Title: Canis lupus COL12A1 – Collagen type XII alpha 1 chain [F6XWS5]

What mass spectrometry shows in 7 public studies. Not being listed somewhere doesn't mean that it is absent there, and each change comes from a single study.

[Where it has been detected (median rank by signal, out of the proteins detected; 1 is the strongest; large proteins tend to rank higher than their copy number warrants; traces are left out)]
- bone	no. 3 of 110 (1 study)
- mammary tumor	no. 47 of 2000 (1 study)
- cerebrospinal fluid	no. 420 of 1000 (1 study)
- endothelial colony-forming cells	no. 4100 of 7200 (1 study)

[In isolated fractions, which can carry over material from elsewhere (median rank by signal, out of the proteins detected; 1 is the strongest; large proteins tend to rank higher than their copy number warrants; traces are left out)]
- adipose-derived mesenchymal stem cells, culture medium	no. 30 of 580 (2 studies, 24 to 37)
- cerebrospinal fluid, SEC fraction 4	no. 140 of 1100 (1 study)
- cerebrospinal fluid, SEC fraction 5	no. 220 of 1200 (1 study)

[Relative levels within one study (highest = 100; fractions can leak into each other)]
- fractions of cerebrospinal fluid: SEC fraction 4 100, SEC fraction 5 54, extracellular vesicles 19, whole 13, down to depleted of abundant proteins 2

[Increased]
- cancer-associated stroma vs matched normal stroma [laser-capture microdissected stroma of canine simple mammary carcinoma tissue]: 58-fold (n=14)

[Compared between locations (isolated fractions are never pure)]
- SEC fraction 3 vs SEC fraction 4 [pooled cerebrospinal fluid from dogs]: 9.2-fold lower (n=3)